gk5 – Glycerol kinase 5 in Danio rerio [A0JPE9]

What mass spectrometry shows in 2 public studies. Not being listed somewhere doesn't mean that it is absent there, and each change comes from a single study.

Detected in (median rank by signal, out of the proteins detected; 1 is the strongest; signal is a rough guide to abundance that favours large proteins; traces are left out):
• PAC2 cells; rank 3600 of 6400 (1 study)
• liver; rank 3600 of 5200 (1 study)

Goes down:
• zebrafish PAC2 embryonic cell line cultured cells; day 28 (late stationary phase) vs day 4 (early exponential phase): 3.2x (n=3)
• zebrafish PAC2 embryonic cell line cultured cells; day 18 (early stationary phase) vs day 7 (mid-exponential phase): 2.4x (n=3)